**Felis catus Pregnancy zone protein-like (LOC101080976)**

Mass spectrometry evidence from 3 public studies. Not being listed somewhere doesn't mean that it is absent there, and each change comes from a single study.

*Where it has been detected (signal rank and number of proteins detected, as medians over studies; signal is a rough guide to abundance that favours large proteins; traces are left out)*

blood serum [#15 of 1600 (1 study)]
oocytes [#1500 of 3200 (1 study)]

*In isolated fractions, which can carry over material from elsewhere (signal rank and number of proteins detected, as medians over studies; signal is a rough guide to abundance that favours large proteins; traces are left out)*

blood plasma, extracellular vesicles [#25 of 120 (1 study)]